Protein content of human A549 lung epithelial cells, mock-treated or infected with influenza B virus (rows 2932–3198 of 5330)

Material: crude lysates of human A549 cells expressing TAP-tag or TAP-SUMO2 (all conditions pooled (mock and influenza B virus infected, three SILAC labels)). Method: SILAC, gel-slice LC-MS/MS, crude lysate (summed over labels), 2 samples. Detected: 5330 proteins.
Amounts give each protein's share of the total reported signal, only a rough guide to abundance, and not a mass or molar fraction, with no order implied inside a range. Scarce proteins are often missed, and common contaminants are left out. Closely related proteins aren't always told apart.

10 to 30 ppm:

| symbol | description |
| --- | --- |
| AAK1 | AP2-associated protein kinase 1 |
| ACSF2 | Medium-chain acyl-CoA ligase ACSF2, mitochondrial |
| ADD2 | Beta-adducin |
| ADPRS | ADP-ribosylhydrolase ARH3 |
| AFDN | Afadin |
| AGPAT5 | 1-acyl-sn-glycerol-3-phosphate acyltransferase epsilon |
| AGTRAP | Type-1 angiotensin II receptor-associated protein |
| AK6 | Adenylate kinase isoenzyme 6 |
| AKAP8 | A-kinase anchor protein 8 |
| ALDH5A1 | Succinate-semialdehyde dehydrogenase, mitochondrial |
| AP1S1 | AP-1 complex subunit sigma-1A |
| ARHGAP12 | Rho GTPase-activating protein 12 |
| ARHGAP17 | Rho GTPase-activating protein 17 |
| ARHGAP18 | Rho GTPase-activating protein 18 |
| ARID2 | AT-rich interactive domain-containing protein 2 |
| ARL2BP | ADP-ribosylation factor-like protein 2-binding protein |
| ATP6AP2 | Renin receptor |
| ATP6V1D | V-type proton ATPase subunit D |
| AXL | Tyrosine-protein kinase receptor UFO |
| B4GALT1 | Beta-1,4-galactosyltransferase 1 |
| BAG5 | BAG family molecular chaperone regulator 5 |
| BCS1L | Mitochondrial chaperone BCS1 |
| BICC1 | Protein bicaudal C homolog 1 |
| C11orf68 | UPF0696 protein C11orf68 |
| CARMIL1 | F-actin-uncapping protein LRRC16A |
| CAV2 | Caveolin-2 |
| CCND3 | G1/S-specific cyclin-D3 |
| CDC42BPA | Serine/threonine-protein kinase MRCK alpha |
| CDH1 | Cadherin-1 |
| CEACAM6 | Cell adhesion molecule CEACAM6 |
| CEP131 | Centrosomal protein of 131 kDa |
| CETN2 | Centrin-2 |
| CGGBP1 | CGG triplet repeat-binding protein 1 |
| CHMP1B | Charged multivesicular body protein 1b |
| CHMP6 | Charged multivesicular body protein 6 |
| CHUK | Inhibitor of nuclear factor kappa-B kinase subunit alpha |
| CIAO1 | Probable cytosolic iron-sulfur protein assembly protein CIAO1 |
| CIAO2B | Cytosolic iron-sulfur assembly component 2B |
| CLGN | Calmegin |
| COG7 | Conserved oligomeric Golgi complex subunit 7 |
| COQ5 | 2-methoxy-6-polyprenyl-1,4-benzoquinol methylase, mitochondrial |
| CSRP2 | Cysteine and glycine-rich protein 2 |
| CTSA | Lysosomal protective protein |
| CTSZ | Cathepsin Z |
| CUL5 | Cullin-5 |
| CWC15 | Spliceosome-associated protein CWC15 homolog |
| DCPS | m7GpppX diphosphatase |
| DDAH1 | N(G),N(G)-dimethylarginine dimethylaminohydrolase 1 |
| DDX52 | Probable ATP-dependent RNA helicase DDX52 |
| DHODH | Dihydroorotate dehydrogenase (quinone), mitochondrial |
| DHRS7B | Dehydrogenase/reductase SDR family member 7B |
| DNAJC5 | DnaJ homolog subfamily C member 5 |
| ECD | Protein ecdysoneless homolog |
| EIF4A2 | Eukaryotic initiation factor 4A-II |
| ERAL1 | GTPase Era, mitochondrial |
| FAM162A | Protein FAM162A |
| FBLIM1 | Filamin-binding LIM protein 1 |
| FDFT1 | Squalene synthase |
| FLNC | Filamin-C |
| FLYWCH2 | FLYWCH family member 2 |
| FRG1 | Protein FRG1 |
| FRYL | Protein furry homolog-like |
| GADD45GIP1 | Large ribosomal subunit protein mL64 |
| GATD1 | Glutamine amidotransferase-like class 1 domain-containing protein 1 |
| GBP1 | Guanylate-binding protein 1 |
| GDAP1 | Ganglioside-induced differentiation-associated protein 1 |
| GEMIN2 | Gem-associated protein 2 |
| GGPS1 | Geranylgeranyl pyrophosphate synthase |
| GHITM | Growth hormone-inducible transmembrane protein |
| GLA | Alpha-galactosidase A |
| GNS | N-acetylglucosamine-6-sulfatase |
| GOSR2 | Golgi SNAP receptor complex member 2 |
| GPD1L | Glycerol-3-phosphate dehydrogenase 1-like protein |
| GTF2F1 | General transcription factor IIF subunit 1 |
| GUK1 | Guanylate kinase |
| HARS2 | Histidine--tRNA ligase, mitochondrial |
| HAX1 | HCLS1-associated protein X-1 |
| HEATR3 | HEAT repeat-containing protein 3 |
| HECTD3 | E3 ubiquitin-protein ligase HECTD3 |
| HERC2 | E3 ubiquitin-protein ligase HERC2 |
| IBA57 | Iron-sulfur cluster assembly factor IBA57, mitochondrial |
| IFIH1 | Interferon-induced helicase C domain-containing protein 1 |
| IFT25 | Intraflagellar transport protein 25 homolog |
| IFT27 | Intraflagellar transport protein 27 homolog |
| IMP3 | U3 small nucleolar ribonucleoprotein protein IMP3 |
| IMP4 | U3 small nucleolar ribonucleoprotein protein IMP4 |
| IMPDH1 | Inosine-5'-monophosphate dehydrogenase 1 |
| INA | Alpha-internexin |
| INPPL1 | Phosphatidylinositol 3,4,5-trisphosphate 5-phosphatase 2 |
| INTS7 | Integrator complex subunit 7 |
| KANK2 | KN motif and ankyrin repeat domain-containing protein 2 |
| KCMF1 | E3 ubiquitin-protein ligase KCMF1 |
| KDSR | 3-ketodihydrosphingosine reductase |
| KIAA1671 | Uncharacterized protein KIAA1671 |
| KIFC3 | Kinesin-like protein KIFC3 |
| KLHL40 | Kelch-like protein 40 |
| KRR1 | KRR1 small subunit processome component homolog |
| LEMD3 | Inner nuclear membrane protein Man1 |
| LLGL1 | Lethal(2) giant larvae protein homolog 1 |
| LRSAM1 | E3 ubiquitin-protein ligase LRSAM1 |
| LSS | Lanosterol synthase |
| LYAR | Cell growth-regulating nucleolar protein |
| MAIP1 | m-AAA protease-interacting protein 1, mitochondrial |
| MAP2K6 | Dual specificity mitogen-activated protein kinase kinase 6 |
| MAP3K4 | Mitogen-activated protein kinase kinase kinase 4 |
| MAPK14 | Mitogen-activated protein kinase 14 |
| MARK2 | Serine/threonine-protein kinase MARK2 |
| MED1 | Mediator of RNA polymerase II transcription subunit 1 |
| MEPCE | 7SK snRNA methylphosphate capping enzyme |
| METTL3 | N(6)-adenosine-methyltransferase catalytic subunit METTL3 |
| MFSD1 | Lysosomal dipeptide transporter MFSD1 |
| MIF4GD | MIF4G domain-containing protein |
| MLH1 | DNA mismatch repair protein Mlh1 |
| MORF4L2 | Mortality factor 4-like protein 2 |
| MRC2 | C-type mannose receptor 2 |
| MRM3 | rRNA methyltransferase 3, mitochondrial |
| MRPL18 | Large ribosomal subunit protein uL18m |
| MRPS10 | Small ribosomal subunit protein uS10m |
| MT-ND1 | NADH-ubiquinone oxidoreductase chain 1 |
| MTA1 | Metastasis-associated protein MTA1 |
| MYCBP2 | E3 ubiquitin-protein ligase MYCBP2 |
| NAA20 | N-alpha-acetyltransferase 20 |
| NAPG | Gamma-soluble NSF attachment protein |
| NBEAL2 | Neurobeachin-like protein 2 |
| NDUFB6 | NADH dehydrogenase [ubiquinone] 1 beta subcomplex subunit 6 |
| NDUFS4 | NADH dehydrogenase [ubiquinone] iron-sulfur protein 4, mitochondrial |
| NDUFV3 | NADH dehydrogenase [ubiquinone] flavoprotein 3, mitochondrial |
| NEDD8-MDP1 | Magnesium-dependent phosphatase 1 |
| NEK7 | Serine/threonine-protein kinase Nek7 |
| NELFA | Negative elongation factor A |
| NELFCD | Negative elongation factor C/D |
| NFIC | Nuclear factor 1 C-type |
| NME3 | Nucleoside diphosphate kinase 3 |
| NMI | N-myc-interactor |
| NMRAL1 | NmrA-like family domain-containing protein 1 |
| NOP9 | Nucleolar protein 9 |
| NPC1 | NPC intracellular cholesterol transporter 1 |
| NSMCE3 | Non-structural maintenance of chromosomes element 3 homolog |
| NT5E | 5'-nucleotidase |
| NUDCD3 | NudC domain-containing protein 3 |
| NUDT19 | Acyl-coenzyme A diphosphatase NUDT19 |
| NUP43 | Nucleoporin Nup43 |
| OTUD6B | Deubiquitinase OTUD6B |
| PAF1 | RNA polymerase II-associated factor 1 homolog |
| PBRM1 | Protein polybromo-1 |
| PDLIM2 | PDZ and LIM domain protein 2 |
| PDZD8 | PDZ domain-containing protein 8 |
| PHF3 | PHD finger protein 3 |
| PIGU | GPI-anchor transamidase component PIGU |
| PNPLA6 | Patatin-like phospholipase domain-containing protein 6 |
| POLD3 | DNA polymerase delta subunit 3 |
| POLE4 | DNA polymerase epsilon subunit 4 |
| POP4 | Ribonuclease P protein subunit p29 |
| PPIG | Peptidyl-prolyl cis-trans isomerase G |
| PPIP5K2 | Inositol hexakisphosphate and diphosphoinositol-pentakisphosphate kinase 2 |
| PPM1F | Protein phosphatase 1F |
| PPP1R12C | Protein phosphatase 1 regulatory subunit 12C |
| PPP1R18 | Phostensin |
| PRKD2 | Serine/threonine-protein kinase D2 |
| PRRC1 | Protein PRRC1 |
| PSAP | Prosaposin |
| PSMB9 | Proteasome subunit beta type-9 |
| PTDSS1 | Phosphatidylserine synthase 1 |
| PTER | N-acetyltaurine hydrolase |
| RAB12 | Ras-related protein Rab-12 |
| RAB4A | Ras-related protein Rab-4A |
| RAB5B | Ras-related protein Rab-5B |
| RAB9A | Ras-related protein Rab-9A |
| RABL3 | Rab-like protein 3 |
| RACGAP1 | Rac GTPase-activating protein 1 |
| RALA | Ras-related protein Ral-A |
| RBM19 | Probable RNA-binding protein 19 |
| RBM33 | RNA-binding protein 33 |
| RHOF | Rho-related GTP-binding protein RhoF |
| RPP40 | Ribonuclease P protein subunit p40 |
| RRAGA/RRAGB | Ras-related GTP-binding protein A |
| RRM2B | Ribonucleoside-diphosphate reductase subunit M2 B |
| RRP1 | Ribosomal RNA processing protein 1 homolog A |
| RTF2 | Replication termination factor 2 |
| SBF1 | Myotubularin-related protein 5 |
| SELENOI | Ethanolaminephosphotransferase 1 |
| SETD7 | Histone-lysine N-methyltransferase SETD7 |
| SHC1 | SHC-transforming protein 1 |
| SHPK | Sedoheptulokinase |
| SIPA1 | Signal-induced proliferation-associated protein 1 |
| SLC30A7 | Zinc transporter 7 |
| SLC7A11 | Cystine/glutamate transporter |
| SLX9 | Ribosome biogenesis protein SLX9 homolog |
| SMARCAD1 | SWI/SNF-related matrix-associated actin-dependent regulator of chromatin subfamily A containing DEAD/H box 1 |
| SNAPIN | SNARE-associated protein Snapin |
| SPAG5 | Sperm-associated antigen 5 |
| SPTLC2 | Serine palmitoyltransferase 2 |
| SRFBP1 | Serum response factor-binding protein 1 |
| SRPRA | Signal recognition particle receptor subunit alpha |
| STAU2 | Double-stranded RNA-binding protein Staufen homolog 2 |
| STX12 | Syntaxin-12 |
| TCAF1 | TRPM8 channel-associated factor 1 |
| TCIRG1 | V-type proton ATPase 116 kDa subunit a 3 |
| TCTE1 | Dynein regulatory complex subunit 5 |
| TESC | Calcineurin B homologous protein 3 |
| TEX264 | Testis-expressed protein 264 |
| THOC3 | THO complex subunit 3 |
| TIA1 | Cytotoxic granule associated RNA binding protein TIA1 |
| TIMM17B | Mitochondrial import inner membrane translocase subunit Tim17-B |
| TIMMDC1 | Complex I assembly factor TIMMDC1, mitochondrial |
| TLE1/TLE4 | Transducin-like enhancer protein 1 |
| TLN2 | Talin-2 |
| TMEM11 | Transmembrane protein 11, mitochondrial |
| TMX4 | Thioredoxin-related transmembrane protein 4 |
| TOR1A | Torsin-1A |
| TSSC4 | U5 small nuclear ribonucleoprotein TSSC4 |
| UBE2D1/UBE2D4 | Ubiquitin-conjugating enzyme E2 D1 |
| UBE2E3 | Ubiquitin-conjugating enzyme E2 E3 |
| UBL4A | Ubiquitin-like protein 4A |
| VMP1 | Vacuole membrane protein 1 |
| VPS16 | Vacuolar protein sorting-associated protein 16 homolog |
| VPS33A | Vacuolar protein sorting-associated protein 33A |
| WASHC3 | WASH complex subunit 3 |
| WDR4 | tRNA (guanine-N(7)-)-methyltransferase non-catalytic subunit WDR4 |
| XPO6 | Exportin-6 |
| YME1L1 | ATP-dependent zinc metalloprotease YME1L1 |
| ZMYM3 | Zinc finger MYM-type protein 3 |
| ZNHIT2 | Zinc finger HIT domain-containing protein 2 |
| ZRANB2 | Zinc finger Ran-binding domain-containing protein 2 |

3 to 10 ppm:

| gene name | protein |
| --- | --- |
| AATF | Protein AATF |
| ANAPC2 | Anaphase-promoting complex subunit 2 |
| ARFIP2 | Arfaptin-2 |
| ARHGEF2 | Rho guanine nucleotide exchange factor 2 |
| ATR | Serine/threonine-protein kinase ATR |
| CASP7 | Caspase-7 |
| CCDC88A | Girdin |
| CHMP2B | Charged multivesicular body protein 2b |
| CYFIP2 | Cytoplasmic FMR1-interacting protein 2 |
| DLGAP5 | Disks large-associated protein 5 |
| DUSP12 | Dual specificity protein phosphatase 12 |
| ELMO2 | Engulfment and cell motility protein 2 |
| EPS15 | Epidermal growth factor receptor substrate 15 |
| EVPL | Envoplakin |
| FAM107B | Protein FAM107B |
| GMDS | GDP-mannose 4,6 dehydratase |
| GNL3L | Guanine nucleotide-binding protein-like 3-like protein |
| HACD2 | Very-long-chain (3R)-3-hydroxyacyl-CoA dehydratase 2 |
| HSDL1 | Inactive hydroxysteroid dehydrogenase-like protein 1 |
| KRI1 | Protein KRI1 homolog |
| LSM1 | U6 snRNA-associated Sm-like protein LSm1 |
| LUC7L | Putative RNA-binding protein Luc7-like 1 |
| MDC1 | Mediator of DNA damage checkpoint protein 1 |
| MGME1 | Mitochondrial genome maintenance exonuclease 1 |
| MICAL3 | [F-actin]-monooxygenase MICAL3 |
| MPHOSPH6 | M-phase phosphoprotein 6 |
| MT-ND5 | NADH-ubiquinone oxidoreductase chain 5 |
| NCOA5 | Nuclear receptor coactivator 5 |
| POLR2G | DNA-directed RNA polymerase II subunit RPB7 |
| PPP1R14A | Protein phosphatase 1 regulatory subunit 14A |
| PRKG1 | cGMP-dependent protein kinase 1 |
| PTPN9 | Tyrosine-protein phosphatase non-receptor type 9 |
| RAB23 | Ras-related protein Rab-23 |
| RDH13 | Retinol dehydrogenase 13 |
| SCLY | Selenocysteine lyase |
| SMARCD2 | SWI/SNF-related matrix-associated actin-dependent regulator of chromatin subfamily D member 2 |
| TAP1 | Antigen peptide transporter 1 |
| THYN1 | Thymocyte nuclear protein 1 |
| UNC93B1 | Protein unc-93 homolog B1 |
| UPP1 | Uridine phosphorylase 1 |
| UTP18 | U3 small nucleolar RNA-associated protein 18 homolog |
| YES1 | Tyrosine-protein kinase Yes |
| ZC3H7B | Zinc finger CCCH domain-containing protein 7B |